## VIT_15s0048g02580 Pyruvate dehydrogenase E1 component subunit alpha in Vitis vinifera [D7U830]

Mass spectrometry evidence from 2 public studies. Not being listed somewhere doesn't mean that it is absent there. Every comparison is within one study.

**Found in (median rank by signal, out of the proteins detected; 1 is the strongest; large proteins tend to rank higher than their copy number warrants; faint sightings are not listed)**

* young leaf (Vitis vinifera with Grapevine red blotch virus) [rank 830 of 2400 (1 study)]
* berry mesocarp [rank 820 of 1400 (1 study)]
* young leaf [rank 1300 of 2400 (1 study)]
* leaf [rank 1600 of 2900 (1 study)]
* leaf (Vitis vinifera with Grapevine red blotch virus) [rank 1800 of 3000 (1 study)]

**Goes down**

* veraison vs pre-veraison, in berry mesocarp of Niagara Rosada grapevine: 5.9x (n=3)
* post-veraison vs pre-veraison, in berry mesocarp of Niagara Rosada grapevine: quantified only in Pre-veraison (n=3)